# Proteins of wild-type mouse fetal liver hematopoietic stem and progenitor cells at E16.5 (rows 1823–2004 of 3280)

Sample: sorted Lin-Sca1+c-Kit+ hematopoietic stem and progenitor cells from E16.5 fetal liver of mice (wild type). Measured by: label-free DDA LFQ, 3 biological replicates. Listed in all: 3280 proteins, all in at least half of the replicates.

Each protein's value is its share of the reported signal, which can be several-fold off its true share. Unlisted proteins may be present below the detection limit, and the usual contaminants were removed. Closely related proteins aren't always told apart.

1823. Rab9a (Ras-related protein Rab-9A) [Q9R0M6]: 4.6 ppm
1824. Xab2 (Pre-mRNA-splicing factor SYF1) [Q9DCD2]: 4.6 ppm
1825. Rasal3 (RAS protein activator like-3) [Q8C2K5]: 4.6 ppm, detected in 2 of 3
1826. Aqr (RNA helicase aquarius) [Q8CFQ3]: 4.6 ppm
1827. Ly9 (T-lymphocyte surface antigen Ly-9) [Q01965]: 4.5 ppm, detected in 2 of 3
1828. Cdc23 (Cell division cycle protein 23 homolog) [Q8BGZ4]: 4.5 ppm
1829. Gys1 (Glycogen [starch] synthase, muscle) [Q9Z1E4]: 4.5 ppm
1830. Efl1 (Elongation factor-like GTPase 1) [Q8C0D5]: 4.5 ppm, detected in 2 of 3
1831. Scly (Selenocysteine lyase) [Q9JLI6]: 4.5 ppm
1832. Nipsnap1 (Protein NipSnap homolog 1) [O55125]: 4.5 ppm
1833. Bhlhe40 (Class E basic helix-loop-helix protein 40) [O35185]: 4.5 ppm
1834. Paf1 (RNA polymerase II-associated factor 1 homolog) [Q8K2T8]: 4.5 ppm
1835. Clptm1 (Putative lipid scramblase CLPTM1) [Q8VBZ3]: 4.5 ppm, detected in 2 of 3
1836. Larp7 (La-related protein 7) [Q05CL8]: 4.5 ppm
1837. Tfip11 (Tuftelin-interacting protein 11) [Q9ERA6]: 4.5 ppm
1838. Noc4l (Nucleolar complex protein 4 homolog) [Q8BHY2]: 4.5 ppm
1839. Pcyox1l (Prenylcysteine oxidase 1-like) [Q8C7K6]: 4.5 ppm
1840. Pik3r4 (Phosphoinositide 3-kinase regulatory subunit 4) [Q8VD65]: 4.4 ppm
1841. Trrap (Transformation/transcription domain-associated protein) [Q80YV3]: 4.4 ppm, detected in 2 of 3
1842. Myg1 (MYG1 exonuclease) [Q9JK81]: 4.4 ppm
1843. Gtse1 (G2 and S phase-expressed protein 1) [Q8R080]: 4.4 ppm, detected in 2 of 3
1844. Mrps21 (Small ribosomal subunit protein bS21m) [P58059]: 4.4 ppm
1845. Soat1 (Sterol O-acyltransferase 1) [Q61263]: 4.4 ppm
1846. Cops7b (COP9 signalosome complex subunit 7b) [Q8BV13]: 4.4 ppm
1847. Pfkm (ATP-dependent 6-phosphofructokinase, muscle type) [P47857]: 4.4 ppm
1848. Tpk1 (Thiamine pyrophosphokinase 1) [Q9R0M5]: 4.4 ppm
1849. Ampd2 (AMP deaminase 2) [Q9DBT5]: 4.4 ppm
1850. Gusb (Beta-glucuronidase) [P12265]: 4.4 ppm
1851. Qrich1 (Transcriptional regulator QRICH1) [Q3UA37]: 4.4 ppm, detected in 2 of 3
1852. Eef1akmt4 (EEF1A lysine methyltransferase 4) [P0DPE0]: 4.4 ppm
1853. Unc119 (Protein unc-119 homolog A) [Q9Z2R6]: 4.4 ppm, detected in 2 of 3
1854. Sp110 (Sp110 nuclear body protein) [Q8BVK9]: 4.4 ppm
1855. Ctsa (Lysosomal protective protein) [P16675]: 4.3 ppm
1856. U2surp (U2 snRNP-associated SURP motif-containing protein) [Q6NV83]: 4.3 ppm
1857. Gbp2 (Guanylate-binding protein 2) [Q9Z0E6]: 4.3 ppm
1858. Rab27a (Ras-related protein Rab-27A) [Q9ERI2]: 4.3 ppm
1859. Emc8 (ER membrane protein complex subunit 8) [O70378]: 4.3 ppm
1860. Paip2 (Polyadenylate-binding protein-interacting protein 2) [Q9D6V8]: 4.3 ppm, detected in 2 of 3
1861. Txnrd3 (Thioredoxin reductase 3) [Q99MD6]: 4.3 ppm
1862. Pnpo (Pyridoxine-5'-phosphate oxidase) [Q91XF0]: 4.3 ppm
1863. Hm13 (Signal peptide peptidase) [Q9D8V0]: 4.3 ppm, detected in 2 of 3
1864. Aco1 (Cytoplasmic aconitate hydratase) [P28271]: 4.3 ppm
1865. Hdhd5 (Haloacid dehalogenase-like hydrolase domain-containing 5) [Q91WM2]: 4.3 ppm
1866. Emc1 (ER membrane protein complex subunit 1) [Q8C7X2]: 4.3 ppm
1867. Kpna3 (Importin subunit alpha-4) [O35344]: 4.3 ppm
1868. Cep70 (Centrosomal protein of 70 kDa) [Q6IQY5]: 4.3 ppm, detected in 2 of 3
1869. Hexb (Beta-hexosaminidase subunit beta) [P20060]: 4.3 ppm
1870. Ctps2 (CTP synthase 2) [P70303]: 4.3 ppm
1871. Diablo (Diablo IAP-binding mitochondrial protein) [Q9JIQ3]: 4.3 ppm
1872. Tmem9b (Transmembrane protein 9B) [Q9JJR8]: 4.3 ppm, detected in 2 of 3
1873. Ints2 (Integrator complex subunit 2) [Q80UK8]: 4.3 ppm, detected in 2 of 3
1874. Rbm15 (RNA-binding protein 15) [Q0VBL3]: 4.3 ppm
1875. Rbm28 (RNA-binding protein 28) [Q8CGC6]: 4.2 ppm
1876. Clasp2 (CLIP-associating protein 2) [Q8BRT1]: 4.2 ppm, detected in 2 of 3
1877. Crot (Peroxisomal carnitine O-octanoyltransferase) [Q9DC50]: 4.2 ppm
1878. Cmas (N-acylneuraminate cytidylyltransferase) [Q99KK2]: 4.2 ppm
1879. Acox3 (Peroxisomal acyl-coenzyme A oxidase 3) [Q9EPL9]: 4.2 ppm
1880. Ppie (Peptidyl-prolyl cis-trans isomerase E) [Q9QZH3]: 4.2 ppm
1881. Stim1 (Stromal interaction molecule 1) [P70302]: 4.2 ppm
1882. Ganc (Neutral alpha-glucosidase C) [Q8BVW0]: 4.2 ppm
1883. Togaram1 (TOG array regulator of axonemal microtubules protein 1) [Q6A070]: 4.2 ppm
1884. Rab17 (Ras-related protein Rab-17) [P35292]: 4.2 ppm
1885. Mre11 (Double-strand break repair protein MRE11) [Q61216]: 4.2 ppm
1886. Sbds (Ribosome maturation protein SBDS) [P70122]: 4.2 ppm
1887. Etfbkmt (Electron transfer flavoprotein beta subunit lysine methyltransferase) [Q80ZM3]: 4.2 ppm, detected in 2 of 3
1888. Mmgt1 (ER membrane protein complex subunit 5) [Q8K273]: 4.2 ppm
1889. Atp13a1 (Endoplasmic reticulum transmembrane helix translocase) [Q9EPE9]: 4.2 ppm
1890. Ctr9 (RNA polymerase-associated protein CTR9 homolog) [Q62018]: 4.2 ppm
1891. Banp (Protein BANP) [Q8VBU8]: 4.2 ppm, detected in 2 of 3
1892. Birc6 (Dual E2 ubiquitin-conjugating enzyme/E3 ubiquitin-protein ligase BIRC6) [O88738]: 4.1 ppm
1893. Pgm1 (Phosphoglucomutase-1) [Q9D0F9]: 4.1 ppm
1894. Cnn2 (Calponin-2) [Q08093]: 4.1 ppm
1895. Kif21b (Kinesin-like protein KIF21B) [Q9QXL1]: 4.1 ppm
1896. Dph5 (Diphthine methyl ester synthase) [Q9CWQ0]: 4.1 ppm
1897. Sdad1 (Protein SDA1 homolog) [Q80UZ2]: 4.1 ppm
1898. Trip13 (Pachytene checkpoint protein 2 homolog) [Q3UA06]: 4.1 ppm
1899. Nsun5 (28S rRNA (cytosine-C(5))-methyltransferase) [Q8K4F6]: 4.1 ppm, detected in 2 of 3
1900. Vps13c (Intermembrane lipid transfer protein VPS13C) [Q8BX70]: 4.1 ppm, detected in 2 of 3
1901. Arhgef40 (Rho guanine nucleotide exchange factor 40) [Q3UPH7]: 4.1 ppm, detected in 2 of 3
1902. Bysl (Bystin) [O54825]: 4.1 ppm
1903. Cep152 (Centrosomal protein of 152 kDa) [A2AUM9]: 4.1 ppm
1904. Setdb1 (Histone-lysine N-methyltransferase SETDB1) [O88974]: 4.1 ppm, detected in 2 of 3
1905. Niban2 (Protein Niban 2) [Q8R1F1]: 4.1 ppm
1906. Tpp2 (Tripeptidyl-peptidase 2) [Q64514]: 4.1 ppm
1907. Ndrg1 (Protein NDRG1) [Q62433]: 4.1 ppm, detected in 2 of 3
1908. Cstf3 (Cleavage stimulation factor subunit 3) [Q99LI7]: 4.1 ppm
1909. Dhodh (Dihydroorotate dehydrogenase (quinone), mitochondrial) [O35435]: 4.1 ppm
1910. Pdhx (Pyruvate dehydrogenase protein X component, mitochondrial) [Q8BKZ9]: 4 ppm
1911. Strn (Striatin) [O55106]: 4 ppm
1912. Cmpk2 (UMP-CMP kinase 2, mitochondrial) [Q3U5Q7]: 4 ppm
1913. Cstf1 (Cleavage stimulation factor subunit 1) [Q99LC2]: 4 ppm
1914. Cops5 (COP9 signalosome complex subunit 5) [O35864]: 4 ppm
1915. Ank3 (Ankyrin-3) [G5E8K5]: 4 ppm, detected in 2 of 3
1916. Abca3 (Phospholipid-transporting ATPase ABCA3) [Q8R420]: 4 ppm
1917. Alad (Delta-aminolevulinic acid dehydratase) [P10518]: 4 ppm
1918. Ndufab1 (Acyl carrier protein, mitochondrial) [Q9CR21]: 4 ppm, detected in 2 of 3
1919. Cnn3 (Calponin-3) [Q9DAW9]: 3.9 ppm
1920. Rapgef4 (Rap guanine nucleotide exchange factor 4) [Q9EQZ6]: 3.9 ppm, detected in 2 of 3
1921. Plxnc1 (Plexin-C1) [Q9QZC2]: 3.9 ppm, detected in 2 of 3
1922. Thoc2 (THO complex subunit 2) [B1AZI6]: 3.9 ppm
1923. Magoh/Magohb (Protein mago nashi homolog) [P61327]: 3.9 ppm
1924. Smc5 (Structural maintenance of chromosomes protein 5) [Q8CG46]: 3.9 ppm
1925. Huwe1 (E3 ubiquitin-protein ligase HUWE1) [Q7TMY8]: 3.9 ppm
1926. Prkar2b (cAMP-dependent protein kinase type II-beta regulatory subunit) [P31324]: 3.9 ppm
1927. Zmat2 (Zinc finger matrin-type protein 2) [Q9CPW7]: 3.9 ppm, detected in 2 of 3
1928. Rfc5 (Replication factor C subunit 5) [Q9D0F6]: 3.9 ppm
1929. G6pdx (Glucose-6-phosphate 1-dehydrogenase X) [Q00612]: 3.8 ppm
1930. Poldip3 (Polymerase delta-interacting protein 3) [Q8BG81]: 3.8 ppm, detected in 2 of 3
1931. Lrig1 (Leucine-rich repeats and immunoglobulin-like domains protein 1) [P70193]: 3.8 ppm, detected in 2 of 3
1932. Atad2 (ATPase family AAA domain-containing protein 2) [Q8CDM1]: 3.8 ppm, detected in 2 of 3
1933. Pde2a (cGMP-dependent 3',5'-cyclic phosphodiesterase) [Q922S4]: 3.8 ppm, detected in 2 of 3
1934. Zmpste24 (CAAX prenyl protease 1 homolog) [Q80W54]: 3.8 ppm
1935. Apobec3 (DNA dC->dU-editing enzyme APOBEC-3) [Q99J72]: 3.8 ppm, detected in 2 of 3
1936. Eral1 (GTPase Era, mitochondrial) [Q9CZU4]: 3.8 ppm
1937. Myo1b (Unconventional myosin-Ib) [P46735]: 3.8 ppm
1938. Qprt (Nicotinate-nucleotide pyrophosphorylase [carboxylating]) [Q91X91]: 3.8 ppm, detected in 2 of 3
1939. Xpot (Exportin-T) [Q9CRT8]: 3.8 ppm, detected in 2 of 3
1940. Appl2 (DCC-interacting protein 13-beta) [Q8K3G9]: 3.8 ppm, detected in 2 of 3
1941. Abhd16a (Phosphatidylserine lipase ABHD16A) [Q9Z1Q2]: 3.8 ppm, detected in 2 of 3
1942. Mad1l1 (Mitotic spindle assembly checkpoint protein MAD1) [Q9WTX8]: 3.8 ppm
1943. Fech (Ferrochelatase, mitochondrial) [P22315]: 3.8 ppm
1944. Tubb2b (Tubulin beta-2B chain) [Q9CWF2]: 3.8 ppm
1945. Plrg1 (Pleiotropic regulator 1) [Q922V4]: 3.8 ppm
1946. Gsr (Glutathione reductase, mitochondrial) [P47791]: 3.8 ppm
1947. Sptlc1 (Serine palmitoyltransferase 1) [O35704]: 3.8 ppm, detected in 2 of 3
1948. Pds5b (Sister chromatid cohesion protein PDS5 homolog B) [Q4VA53]: 3.8 ppm
1949. Nek9 (Serine/threonine-protein kinase Nek9) [Q8K1R7]: 3.8 ppm
1950. Anpep (Aminopeptidase N) [P97449]: 3.8 ppm, detected in 2 of 3
1951. Sri (Sorcin) [Q6P069]: 3.8 ppm
1952. Hccs (Holocytochrome c-type synthase) [P53702]: 3.8 ppm, detected in 2 of 3
1953. Dis3l2 (DIS3-like exonuclease 2) [Q8CI75]: 3.8 ppm, detected in 2 of 3
1954. Mrpl50 (Large ribosomal subunit protein mL50) [Q8VDT9]: 3.8 ppm
1955. Agps (Alkyldihydroxyacetonephosphate synthase, peroxisomal) [Q8C0I1]: 3.8 ppm
1956. Nup160 (Nuclear pore complex protein Nup160) [Q9Z0W3]: 3.7 ppm
1957. Coro1b (Coronin-1B) [Q9WUM3]: 3.7 ppm, detected in 2 of 3
1958. Ccdc93 (Coiled-coil domain-containing protein 93) [Q7TQK5]: 3.7 ppm, detected in 2 of 3
1959. Dnmbp (Dynamin-binding protein) [Q6TXD4]: 3.7 ppm
1960. Taf6 (Transcription initiation factor TFIID subunit 6) [Q62311]: 3.7 ppm
1961. Ndufa7 (NADH dehydrogenase [ubiquinone] 1 alpha subcomplex subunit 7) [Q9Z1P6]: 3.7 ppm
1962. Ylpm1 (YLP motif-containing protein 1) [Q9R0I7]: 3.7 ppm
1963. Stat6 (Signal transducer and transcription activator 6) [P52633]: 3.7 ppm, detected in 2 of 3
1964. Nr3c1 (Glucocorticoid receptor) [P06537]: 3.7 ppm
1965. Cul7 (Cullin-7) [Q8VE73]: 3.7 ppm
1966. Serpinb1a (Leukocyte elastase inhibitor A) [Q9D154]: 3.7 ppm
1967. Nup133 (Nuclear pore complex protein Nup133) [Q8R0G9]: 3.7 ppm
1968. Nipsnap3b (Protein NipSnap homolog 3B) [Q9CQE1]: 3.7 ppm
1969. Morc3 (MORC family CW-type zinc finger protein 3) [F7BJB9]: 3.6 ppm, detected in 2 of 3
1970. Zc3h4 (Zinc finger CCCH domain-containing protein 4) [Q6ZPZ3]: 3.6 ppm
1971. Plod1 (Procollagen-lysine,2-oxoglutarate 5-dioxygenase 1) [Q9R0E2]: 3.6 ppm
1972. Ezh2 (Histone-lysine N-methyltransferase EZH2) [Q61188]: 3.6 ppm
1973. Prkar1a (cAMP-dependent protein kinase type I-alpha regulatory subunit) [Q9DBC7]: 3.6 ppm
1974. Trim33 (E3 ubiquitin-protein ligase TRIM33) [Q99PP7]: 3.6 ppm
1975. Dnajc10 (DnaJ homolog subfamily C member 10) [Q9DC23]: 3.6 ppm
1976. Coq8a (Atypical kinase COQ8A, mitochondrial) [Q60936]: 3.6 ppm, detected in 2 of 3
1977. Cfl2 (Cofilin-2) [P45591]: 3.6 ppm
1978. Impdh1 (Inosine-5'-monophosphate dehydrogenase 1) [P50096]: 3.6 ppm, detected in 2 of 3
1979. Cant1 (Soluble calcium-activated nucleotidase 1) [Q8VCF1]: 3.6 ppm
1980. Ckm (Creatine kinase M-type) [P07310]: 3.6 ppm, detected in 2 of 3
1981. Cyth1 (Cytohesin-1) [Q9QX11]: 3.6 ppm
1982. Pikfyve (1-phosphatidylinositol 3-phosphate 5-kinase) [Q9Z1T6]: 3.6 ppm, detected in 2 of 3
1983. Hcls1 (Hematopoietic lineage cell-specific protein) [P49710]: 3.6 ppm
1984. Zbtb8os (Protein archease) [Q505B7]: 3.6 ppm
1985. Pcyt1a (Choline-phosphate cytidylyltransferase A) [P49586]: 3.6 ppm, detected in 2 of 3
1986. Impa2 (Inositol monophosphatase 2) [Q91UZ5]: 3.6 ppm
1987. Ppp2r1b (Serine/threonine-protein phosphatase 2A 65 kDa regulatory subunit A beta isoform) [Q7TNP2]: 3.6 ppm
1988. Ugp2 (UTP--glucose-1-phosphate uridylyltransferase) [Q91ZJ5]: 3.6 ppm
1989. Atp6v1c1 (V-type proton ATPase subunit C 1) [Q9Z1G3]: 3.6 ppm, detected in 2 of 3
1990. Acsl3 (Fatty acid CoA ligase Acsl3) [Q9CZW4]: 3.6 ppm
1991. Cab39 (Calcium-binding protein 39) [Q06138]: 3.6 ppm
1992. Ilk (Scaffold protein ILK) [O55222]: 3.6 ppm
1993. Anapc2 (Anaphase-promoting complex subunit 2) [Q8BZQ7]: 3.6 ppm
1994. Ints3 (Integrator complex subunit 3) [Q7TPD0]: 3.6 ppm, detected in 2 of 3
1995. Rbm19 (Probable RNA-binding protein 19) [Q8R3C6]: 3.6 ppm
1996. Pygl (Glycogen phosphorylase, liver form) [Q9ET01]: 3.6 ppm
1997. Aup1 (Lipid droplet-regulating VLDL assembly factor AUP1) [P70295]: 3.5 ppm
1998. Sirt2 (NAD-dependent protein deacetylase sirtuin-2) [Q8VDQ8]: 3.5 ppm, detected in 2 of 3
1999. Pdrg1 (p53 and DNA damage-regulated protein 1) [P59048]: 3.5 ppm
2000. Atg3 (Ubiquitin-like-conjugating enzyme ATG3) [Q9CPX6]: 3.5 ppm
2001. Adpgk (ADP-dependent glucokinase) [Q8VDL4]: 3.5 ppm
2002. Urod (Uroporphyrinogen decarboxylase) [P70697]: 3.5 ppm
2003. Asns (Asparagine synthetase [glutamine-hydrolyzing]) [Q61024]: 3.5 ppm
2004. Eif4e (Eukaryotic translation initiation factor 4E) [P63073]: 3.5 ppm